Title: Drosophila melanogaster Fatp3 (Fatty acid transport protein 3, isoform A)

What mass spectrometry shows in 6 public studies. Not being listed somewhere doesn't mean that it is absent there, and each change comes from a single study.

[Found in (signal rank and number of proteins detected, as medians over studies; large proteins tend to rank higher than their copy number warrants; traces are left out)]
- midgut; rank 620 of 2400 (1 study)
- prepupa; rank 1100 of 6900 (1 study)
- testis; rank 1100 of 5700 (1 study)
- larva; rank 2500 of 5100 (2 studies, 1700 to 3400)

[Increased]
- dissected guts of adult male Drosophila melanogaster; P. entomophila infection (6 h) vs uninfected: 1.8-fold (n=5)
- dissected guts of adult male Drosophila melanogaster; P. entomophila infection (16 h) vs uninfected: 1.7-fold (n=5)
- dissected guts of adult female Drosophila melanogaster; P. entomophila infection (16 h) vs uninfected: 2-fold (n=5)
- whole third instar Drosophila melanogaster larvae; heterozygous atg2 mutation vs mtDNA mutator alone: 1.5-fold (n=4)
- whole third instar Drosophila melanogaster larvae; heterozygous dilp1 mutation vs mtDNA mutator alone: 1.5-fold (n=4)

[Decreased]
- fat body of third instar Drosophila melanogaster larvae; POLγ exonuclease-deficient mtDNA mutator vs tamas wild-type control: 4.1-fold (n=4)
- whole third instar Drosophila melanogaster larvae; POLγ exonuclease-deficient mtDNA mutator vs tamas wild-type control: 1.9-fold (n=4)

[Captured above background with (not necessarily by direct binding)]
- anti-GFP pull-downs from ovaries of transgenic Drosophila melanogaster flies; Hrp48-GFP pull-down vs GFP alone: quantified only in Hrp48 (n=3)